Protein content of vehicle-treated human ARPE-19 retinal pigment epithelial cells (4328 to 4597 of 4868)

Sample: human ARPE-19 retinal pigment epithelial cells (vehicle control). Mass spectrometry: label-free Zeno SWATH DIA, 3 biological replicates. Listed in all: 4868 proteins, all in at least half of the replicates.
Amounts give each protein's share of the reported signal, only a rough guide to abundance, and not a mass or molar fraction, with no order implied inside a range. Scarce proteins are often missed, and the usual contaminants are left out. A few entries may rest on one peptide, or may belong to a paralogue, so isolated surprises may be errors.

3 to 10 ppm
{"Gene": "ACSF2", "Description": "Medium-chain acyl-CoA ligase ACSF2, mitochondrial"}
{"Gene": "AIFM2", "Description": "Ferroptosis suppressor protein 1"}
{"Gene": "AKTIP", "Description": "AKT-interacting protein"}
{"Gene": "ALG13", "Description": "UDP-N-acetylglucosamine transferase subunit ALG13"}
{"Gene": "AMFR", "Description": "E3 ubiquitin-protein ligase AMFR"}
{"Gene": "ANAPC2", "Description": "Anaphase-promoting complex subunit 2"}
{"Gene": "AP4M1", "Description": "AP-4 complex subunit mu-1"}
{"Gene": "ARHGAP5", "Description": "Rho GTPase-activating protein 5"}
{"Gene": "ARHGEF18", "Description": "Rho guanine nucleotide exchange factor 18"}
{"Gene": "ARIH2", "Description": "E3 ubiquitin-protein ligase ARIH2"}
{"Gene": "ATG101", "Description": "Autophagy-related protein 101"}
{"Gene": "ATG13", "Description": "Autophagy-related protein 13"}
{"Gene": "ATP13A3", "Description": "Polyamine-transporting ATPase 13A3"}
{"Gene": "ATRX", "Description": "Transcriptional regulator ATRX"}
{"Gene": "AURKB", "Description": "Aurora kinase B"}
{"Gene": "AVL9", "Description": "Late secretory pathway protein AVL9 homolog"}
{"Gene": "AXL", "Description": "Tyrosine-protein kinase receptor UFO"}
{"Gene": "B4GALT7", "Description": "Beta-1,4-galactosyltransferase 7"}
{"Gene": "BAG5", "Description": "BAG family molecular chaperone regulator 5"}
{"Gene": "BCAR3", "Description": "Breast cancer anti-estrogen resistance protein 3"}
{"Gene": "BCKDK", "Description": "Branched-chain alpha-ketoacid dehydrogenase kinase"}
{"Gene": "BCS1L", "Description": "Mitochondrial chaperone BCS1"}
{"Gene": "BLOC1S5", "Description": "Biogenesis of lysosome-related organelles complex 1 subunit 5"}
{"Gene": "BRAF", "Description": "Serine/threonine-protein kinase B-raf"}
{"Gene": "C15orf40", "Description": "UPF0235 protein C15orf40"}
{"Gene": "CARD19", "Description": "Caspase recruitment domain-containing protein 19"}
{"Gene": "CASP1", "Description": "Caspase-1"}
{"Gene": "CBLL1", "Description": "E3 ubiquitin-protein ligase Hakai"}
{"Gene": "CCZ1", "Description": "Vacuolar fusion protein CCZ1 homolog"}
{"Gene": "CEP170P1", "Description": "Cep170-like protein"}
{"Gene": "CHD2", "Description": "Chromodomain-helicase-DNA-binding protein 2"}
{"Gene": "CHURC1", "Description": "Protein Churchill"}
{"Gene": "CIAO2A", "Description": "Cytosolic iron-sulfur assembly component 2A"}
{"Gene": "CLIP2", "Description": "CAP-Gly domain-containing linker protein 2"}
{"Gene": "CMC1", "Description": "COX assembly mitochondrial protein homolog"}
{"Gene": "CMC2", "Description": "COX assembly mitochondrial protein 2 homolog"}
{"Gene": "CNOT11", "Description": "CCR4-NOT transcription complex subunit 11"}
{"Gene": "COBLL1", "Description": "Cordon-bleu protein-like 1"}
{"Gene": "COIL", "Description": "Coilin"}
{"Gene": "COMMD4", "Description": "COMM domain-containing protein 4"}
{"Gene": "CRBN", "Description": "Protein cereblon"}
{"Gene": "CRELD2", "Description": "Protein disulfide isomerase CRELD2"}
{"Gene": "CRTC1", "Description": "CREB-regulated transcription coactivator 1"}
{"Gene": "CSNK1G3", "Description": "Casein kinase I isoform gamma-3"}
{"Gene": "CTNNAL1", "Description": "Alpha-catulin"}
{"Gene": "CUX1", "Description": "Protein CASP"}
{"Gene": "CWC22", "Description": "Pre-mRNA-splicing factor CWC22 homolog"}
{"Gene": "CXorf38", "Description": "Uncharacterized protein CXorf38"}
{"Gene": "D2HGDH", "Description": "D-2-hydroxyglutarate dehydrogenase, mitochondrial"}
{"Gene": "DCP1A", "Description": "mRNA-decapping enzyme 1A"}
{"Gene": "DENND2B", "Description": "DENN domain-containing protein 2B"}
{"Gene": "DHX32", "Description": "Putative pre-mRNA-splicing factor ATP-dependent RNA helicase DHX32"}
{"Gene": "DICER1", "Description": "Endoribonuclease Dicer"}
{"Gene": "DIP2C", "Description": "Disco-interacting protein 2 homolog C"}
{"Gene": "DNAJC1", "Description": "DnaJ homolog subfamily C member 1"}
{"Gene": "DNAJC17", "Description": "DnaJ homolog subfamily C member 17"}
{"Gene": "DNAJC19", "Description": "Mitochondrial import inner membrane translocase subunit TIM14"}
{"Gene": "DNTTIP1", "Description": "Deoxynucleotidyltransferase terminal-interacting protein 1"}
{"Gene": "DOK1", "Description": "Docking protein 1"}
{"Gene": "DPH5", "Description": "Diphthine methyl ester synthase"}
{"Gene": "DTX3L", "Description": "E3 ubiquitin-protein ligase DTX3L"}
{"Gene": "DYM", "Description": "Dymeclin"}
{"Gene": "EHBP1L1", "Description": "EH domain-binding protein 1-like protein 1"}
{"Gene": "EIF2AK4", "Description": "eIF-2-alpha kinase GCN2"}
{"Gene": "ELP4", "Description": "Elongator complex protein 4"}
{"Gene": "EML1", "Description": "Echinoderm microtubule-associated protein-like 1"}
{"Gene": "EPN2", "Description": "Epsin-2"}
{"Gene": "EXD2", "Description": "Exonuclease 3'-5' domain-containing protein 2"}
{"Gene": "EXOC6", "Description": "Exocyst complex component 6"}
{"Gene": "FADD", "Description": "FAS-associated death domain protein"}
{"Gene": "FAM120B", "Description": "Constitutive coactivator of peroxisome proliferator-activated receptor gamma"}
{"Gene": "FAM20B", "Description": "Glycosaminoglycan xylosylkinase"}
{"Gene": "FAS", "Description": "Tumor necrosis factor receptor superfamily member 6"}
{"Gene": "FASTKD2", "Description": "FAST kinase domain-containing protein 2, mitochondrial"}
{"Gene": "FDX2", "Description": "Ferredoxin-2, mitochondrial"}
{"Gene": "FHIP2A", "Description": "FHF complex subunit HOOK interacting protein 2A"}
{"Gene": "FTSJ1", "Description": "tRNA (cytidine(32)/guanosine(34)-2'-O)-methyltransferase"}
{"Gene": "FUT8", "Description": "Alpha-(1,6)-fucosyltransferase"}
{"Gene": "GDE1", "Description": "Glycerophosphodiester phosphodiesterase 1"}
{"Gene": "GEMIN6", "Description": "Gem-associated protein 6"}
{"Gene": "GFM2", "Description": "Ribosome-releasing factor 2, mitochondrial"}
{"Gene": "GID8", "Description": "Glucose-induced degradation protein 8 homolog"}
{"Gene": "GMEB1", "Description": "Glucocorticoid modulatory element-binding protein 1"}
{"Gene": "GNPTG", "Description": "N-acetylglucosamine-1-phosphotransferase subunit gamma"}
{"Gene": "GPALPP1", "Description": "GPALPP motifs-containing protein 1"}
{"Gene": "GPATCH8", "Description": "G patch domain-containing protein 8"}
{"Gene": "GPR107", "Description": "Protein GPR107"}
{"Gene": "GRK2", "Description": "Beta-adrenergic receptor kinase 1"}
{"Gene": "HEATR5B", "Description": "HEAT repeat-containing protein 5B"}
{"Gene": "HIF1AN", "Description": "Hypoxia-inducible factor 1-alpha inhibitor"}
{"Gene": "HIP1R", "Description": "Huntingtin-interacting protein 1-related protein"}
{"Gene": "HOMER1", "Description": "Homer protein homolog 1"}
{"Gene": "HPS5", "Description": "BLOC-2 complex member HPS5"}
{"Gene": "HPS6", "Description": "BLOC-2 complex member HPS6"}
{"Gene": "HSPG2", "Description": "Basement membrane-specific heparan sulfate proteoglycan core protein"}
{"Gene": "IBA57", "Description": "Iron-sulfur cluster assembly factor IBA57, mitochondrial"}
{"Gene": "IFT22", "Description": "Intraflagellar transport protein 22 homolog"}
{"Gene": "INTS2", "Description": "Integrator complex subunit 2"}
{"Gene": "IPO8", "Description": "Importin-8"}
{"Gene": "ITCH", "Description": "E3 ubiquitin-protein ligase Itchy homolog"}
{"Gene": "ITSN1", "Description": "Intersectin-1"}
{"Gene": "KAT7", "Description": "Histone acetyltransferase KAT7"}
{"Gene": "KATNB1", "Description": "Katanin p80 WD40 repeat-containing subunit B1"}
{"Gene": "KDM3B", "Description": "Lysine-specific demethylase 3B"}
{"Gene": "KDM4B", "Description": "Lysine-specific demethylase 4B"}
{"Gene": "KIDINS220", "Description": "Kinase D-interacting substrate of 220 kDa"}
{"Gene": "KIF1C", "Description": "Kinesin-like protein KIF1C"}
{"Gene": "KLF16", "Description": "Krueppel-like factor 16"}
{"Gene": "KLHDC4", "Description": "Kelch domain-containing protein 4"}
{"Gene": "KTI12", "Description": "Protein KTI12 homolog"}
{"Gene": "LARP4", "Description": "La-related protein 4"}
{"Gene": "LDAH", "Description": "Lipid droplet-associated hydrolase"}
{"Gene": "LDB1", "Description": "LIM domain-binding protein 1"}
{"Gene": "LMBRD1", "Description": "Lysosomal cobalamin transport escort protein LMBD1"}
{"Gene": "LONP2", "Description": "Lon protease homolog 2, peroxisomal"}
{"Gene": "LPCAT4", "Description": "Lysophospholipid acyltransferase LPCAT4"}
{"Gene": "LPGAT1", "Description": "Acyl-CoA:lysophosphatidylglycerol acyltransferase 1"}
{"Gene": "LRRC14", "Description": "Leucine-rich repeat-containing protein 14"}
{"Gene": "LRWD1", "Description": "Leucine-rich repeat and WD repeat-containing protein 1"}
{"Gene": "LSM14B", "Description": "Protein LSM14 homolog B"}
{"Gene": "LSR", "Description": "Lipolysis-stimulated lipoprotein receptor"}
{"Gene": "LYRM4", "Description": "LYR motif-containing protein 4"}
{"Gene": "MAIP1", "Description": "m-AAA protease-interacting protein 1, mitochondrial"}
{"Gene": "MAN1A2", "Description": "Mannosyl-oligosaccharide 1,2-alpha-mannosidase IB"}
{"Gene": "MED12", "Description": "Mediator of RNA polymerase II transcription subunit 12"}
{"Gene": "MED16", "Description": "Mediator of RNA polymerase II transcription subunit 16"}
{"Gene": "MED23", "Description": "Mediator of RNA polymerase II transcription subunit 23"}
{"Gene": "METAP2", "Description": "Methionine aminopeptidase 2"}
{"Gene": "METTL14", "Description": "N(6)-adenosine-methyltransferase non-catalytic subunit METTL14"}
{"Gene": "MGAT4B", "Description": "Alpha-1,3-mannosyl-glycoprotein 4-beta-N-acetylglucosaminyltransferase B"}
{"Gene": "MGLL", "Description": "Monoglyceride lipase"}
{"Gene": "MGME1", "Description": "Mitochondrial genome maintenance exonuclease 1"}
{"Gene": "MLF2", "Description": "Myeloid leukemia factor 2"}
{"Gene": "MORF4L2", "Description": "Mortality factor 4-like protein 2"}
{"Gene": "MPP1", "Description": "55 kDa erythrocyte membrane protein"}
{"Gene": "MRM3", "Description": "rRNA methyltransferase 3, mitochondrial"}
{"Gene": "MRPS10", "Description": "Small ribosomal subunit protein uS10m"}
{"Gene": "MRPS14", "Description": "Small ribosomal subunit protein uS14m"}
{"Gene": "MRTFB", "Description": "Myocardin-related transcription factor B"}
{"Gene": "MT-ND2", "Description": "NADH-ubiquinone oxidoreductase chain 2"}
{"Gene": "MT-ND5", "Description": "NADH-ubiquinone oxidoreductase chain 5"}
{"Gene": "MTMR9", "Description": "Myotubularin-related protein 9"}
{"Gene": "NAA20", "Description": "N-alpha-acetyltransferase 20"}
{"Gene": "NADK", "Description": "NAD kinase"}
{"Gene": "NADSYN1", "Description": "Glutamine-dependent NAD(+) synthetase"}
{"Gene": "NARF", "Description": "Nuclear prelamin A recognition factor"}
{"Gene": "NDC1", "Description": "Nucleoporin NDC1"}
{"Gene": "NDC80", "Description": "Kinetochore protein NDC80 homolog"}
{"Gene": "NFIX", "Description": "Nuclear factor 1 X-type"}
{"Gene": "NFYA", "Description": "Nuclear transcription factor Y subunit alpha"}
{"Gene": "NGDN", "Description": "Neuroguidin"}
{"Gene": "NKIRAS1", "Description": "NF-kappa-B inhibitor-interacting Ras-like protein 1"}
{"Gene": "NMI", "Description": "N-myc-interactor"}
{"Gene": "NOP14", "Description": "Nucleolar protein 14"}
{"Gene": "NSMCE3", "Description": "Non-structural maintenance of chromosomes element 3 homolog"}
{"Gene": "NSUN4", "Description": "5-cytosine rRNA methyltransferase NSUN4"}
{"Gene": "NUDT19", "Description": "Acyl-coenzyme A diphosphatase NUDT19"}
{"Gene": "ORC4", "Description": "Origin recognition complex subunit 4"}
{"Gene": "OSBP2", "Description": "Oxysterol-binding protein 2"}
{"Gene": "PAM16", "Description": "Mitochondrial import inner membrane translocase subunit TIM16"}
{"Gene": "PANK2", "Description": "Pantothenate kinase 2, mitochondrial"}
{"Gene": "PARD6B", "Description": "Partitioning defective 6 homolog beta"}
{"Gene": "PARP14", "Description": "Protein mono-ADP-ribosyltransferase PARP14"}
{"Gene": "PARP9", "Description": "Protein mono-ADP-ribosyltransferase PARP9"}
{"Gene": "PHF8", "Description": "Histone lysine demethylase PHF8"}
{"Gene": "PHKG2", "Description": "Phosphorylase b kinase gamma catalytic chain, liver/testis isoform"}
{"Gene": "PIP4K2C", "Description": "Phosphatidylinositol 5-phosphate 4-kinase type-2 gamma"}
{"Gene": "PIP4P1", "Description": "Type 1 phosphatidylinositol 4,5-bisphosphate 4-phosphatase"}
{"Gene": "PIP5K1A", "Description": "Phosphatidylinositol 4-phosphate 5-kinase type-1 alpha"}
{"Gene": "PIR", "Description": "Pirin"}
{"Gene": "PLEKHF2", "Description": "Pleckstrin homology domain-containing family F member 2"}
{"Gene": "POLA2", "Description": "DNA polymerase alpha subunit B"}
{"Gene": "PPIP5K2", "Description": "Inositol hexakisphosphate and diphosphoinositol-pentakisphosphate kinase 2"}
{"Gene": "PPP1R2", "Description": "Protein phosphatase inhibitor 2"}
{"Gene": "PPP2CB", "Description": "Serine/threonine-protein phosphatase 2A catalytic subunit beta isoform"}
{"Gene": "PPP2R1B", "Description": "Serine/threonine-protein phosphatase 2A 65 kDa regulatory subunit A beta isoform"}
{"Gene": "PPP2R2D", "Description": "Serine/threonine-protein phosphatase 2A 55 kDa regulatory subunit B delta isoform"}
{"Gene": "PPP2R5A", "Description": "Serine/threonine-protein phosphatase 2A 56 kDa regulatory subunit alpha isoform"}
{"Gene": "PRIM1", "Description": "DNA primase small subunit"}
{"Gene": "PRIM2", "Description": "DNA primase large subunit"}
{"Gene": "PRKAB1", "Description": "5'-AMP-activated protein kinase subunit beta-1"}
{"Gene": "PRKCD", "Description": "Protein kinase C delta type"}
{"Gene": "PRNP", "Description": "Major prion protein"}
{"Gene": "PTPRE", "Description": "Receptor-type tyrosine-protein phosphatase epsilon"}
{"Gene": "PUM2", "Description": "Pumilio homolog 2"}
{"Gene": "QTRT2", "Description": "Queuine tRNA-ribosyltransferase accessory subunit 2"}
{"Gene": "RABEPK", "Description": "Rab9 effector protein with kelch motifs"}
{"Gene": "RAC2", "Description": "Ras-related C3 botulinum toxin substrate 2"}
{"Gene": "RAF1", "Description": "RAF proto-oncogene serine/threonine-protein kinase"}
{"Gene": "RAP2A", "Description": "Ras-related protein Rap-2a"}
{"Gene": "RASAL2", "Description": "Ras GTPase-activating protein nGAP"}
{"Gene": "RB1CC1", "Description": "RB1-inducible coiled-coil protein 1"}
{"Gene": "RBM15B", "Description": "Putative RNA-binding protein 15B"}
{"Gene": "RBM19", "Description": "Probable RNA-binding protein 19"}
{"Gene": "RBM33", "Description": "RNA-binding protein 33"}
{"Gene": "RBM7", "Description": "RNA-binding protein 7"}
{"Gene": "REXO4", "Description": "RNA exonuclease 4"}
{"Gene": "RPTOR", "Description": "Regulatory-associated protein of mTOR"}
{"Gene": "RSL24D1", "Description": "Probable ribosome biogenesis protein RLP24"}
{"Gene": "RUNX1", "Description": "Runt-related transcription factor 1"}
{"Gene": "RUSF1", "Description": "RUS family member 1"}
{"Gene": "SEC11C", "Description": "Signal peptidase complex catalytic subunit SEC11C"}
{"Gene": "SELENOO", "Description": "Protein adenylyltransferase SelO, mitochondrial"}
{"Gene": "SF3B5", "Description": "Splicing factor 3B subunit 5"}
{"Gene": "SH3BP5L", "Description": "SH3 domain-binding protein 5-like"}
{"Gene": "SHOC2", "Description": "Leucine-rich repeat protein SHOC-2"}
{"Gene": "SIRT2", "Description": "NAD-dependent protein deacetylase sirtuin-2"}
{"Gene": "SLC26A2", "Description": "Sulfate transporter"}
{"Gene": "SLC49A4", "Description": "Solute carrier family 49 member 4"}
{"Gene": "SLC9A1", "Description": "Sodium/hydrogen exchanger 1"}
{"Gene": "SMAP", "Description": "Small acidic protein"}
{"Gene": "SMC6", "Description": "Structural maintenance of chromosomes protein 6"}
{"Gene": "SNX8", "Description": "Sorting nexin-8"}
{"Gene": "SPDL1", "Description": "Protein Spindly"}
{"Gene": "SRFBP1", "Description": "Serum response factor-binding protein 1"}
{"Gene": "SSU72", "Description": "RNA polymerase II subunit A C-terminal domain phosphatase SSU72"}
{"Gene": "STK10", "Description": "Serine/threonine-protein kinase 10"}
{"Gene": "STX6", "Description": "Syntaxin-6"}
{"Gene": "SYNGR1", "Description": "Synaptogyrin-1"}
{"Gene": "SZRD1", "Description": "SUZ RNA-binding domain-containing"}
{"Gene": "TAOK2", "Description": "Serine/threonine-protein kinase TAO2"}
{"Gene": "TAP1", "Description": "Antigen peptide transporter 1"}
{"Gene": "TBC1D10A", "Description": "TBC1 domain family member 10A"}
{"Gene": "TBC1D9", "Description": "TBC1 domain family member 9"}
{"Gene": "TGFBR1", "Description": "TGF-beta receptor type-1"}
{"Gene": "THOC7", "Description": "THO complex subunit 7"}
{"Gene": "TIMM17B", "Description": "Mitochondrial import inner membrane translocase subunit Tim17-B"}
{"Gene": "TIMM22", "Description": "Mitochondrial import inner membrane translocase subunit Tim22"}
{"Gene": "TJP2", "Description": "Tight junction protein 2"}
{"Gene": "TMED3", "Description": "Transmembrane emp24 domain-containing protein 3"}
{"Gene": "TMEM223", "Description": "Transmembrane protein 223"}
{"Gene": "TMEM65", "Description": "Transmembrane protein 65"}
{"Gene": "TMEM87A", "Description": "Transmembrane protein 87A"}
{"Gene": "TMT1B", "Description": "Thiol S-methyltransferase TMT1B"}
{"Gene": "TP53BP2", "Description": "Apoptosis-stimulating of p53 protein 2"}
{"Gene": "TRAF6", "Description": "TNF receptor-associated factor 6"}
{"Gene": "TRAPPC11", "Description": "Trafficking protein particle complex subunit 11"}
{"Gene": "TRAPPC2L", "Description": "Trafficking protein particle complex subunit 2-like protein"}
{"Gene": "TRMT6", "Description": "tRNA (adenine(58)-N(1))-methyltransferase non-catalytic subunit TRM6"}
{"Gene": "TSEN34", "Description": "tRNA-splicing endonuclease subunit Sen34"}
{"Gene": "TSR2", "Description": "Pre-rRNA-processing protein TSR2 homolog"}
{"Gene": "TUBB4A", "Description": "Tubulin beta-4A chain"}
{"Gene": "TUT4", "Description": "Terminal uridylyltransferase 4"}
{"Gene": "TXNDC15", "Description": "Thioredoxin domain-containing protein 15"}
{"Gene": "UBAC1", "Description": "Ubiquitin-associated domain-containing protein 1"}
{"Gene": "UBE2T", "Description": "Ubiquitin-conjugating enzyme E2 T"}
{"Gene": "UBR7", "Description": "Putative E3 ubiquitin-protein ligase UBR7"}
{"Gene": "UGGT2", "Description": "UDP-glucose:glycoprotein glucosyltransferase 2"}
{"Gene": "UNG", "Description": "Uracil-DNA glycosylase"}
{"Gene": "URGCP", "Description": "Up-regulator of cell proliferation"}
{"Gene": "USP22", "Description": "Ubiquitin carboxyl-terminal hydrolase 22"}
{"Gene": "VANGL1", "Description": "Vang-like protein 1"}
{"Gene": "VIRMA", "Description": "Protein virilizer homolog"}
{"Gene": "VPS37B", "Description": "Vacuolar protein sorting-associated protein 37B"}
{"Gene": "VPS37C", "Description": "Vacuolar protein sorting-associated protein 37C"}
{"Gene": "VRK2", "Description": "Serine/threonine-protein kinase VRK2"}
{"Gene": "WAC", "Description": "WW domain-containing adapter protein with coiled-coil"}
{"Gene": "WAPL", "Description": "Wings apart-like protein homolog"}
{"Gene": "WDR4", "Description": "tRNA (guanine-N(7)-)-methyltransferase non-catalytic subunit WDR4"}
{"Gene": "WDR55", "Description": "WD repeat-containing protein 55"}
{"Gene": "XXYLT1", "Description": "Xyloside xylosyltransferase 1"}
{"Gene": "YIPF6", "Description": "Protein YIPF6"}
{"Gene": "ZC2HC1A", "Description": "Zinc finger C2HC domain-containing protein 1A"}
{"Gene": "ZC3H18", "Description": "Zinc finger CCCH domain-containing protein 18"}
{"Gene": "ZFAND2B", "Description": "AN1-type zinc finger protein 2B"}
{"Gene": "ZFYVE16", "Description": "Zinc finger FYVE domain-containing protein 16"}
{"Gene": "ZNF330", "Description": "Zinc finger protein 330"}
{"Gene": "ZNF346", "Description": "Zinc finger protein 346"}
{"Gene": "ZNF512B", "Description": "Zinc finger protein 512B"}
{"Gene": "ZNFX1", "Description": "NFX1-type zinc finger-containing protein 1"}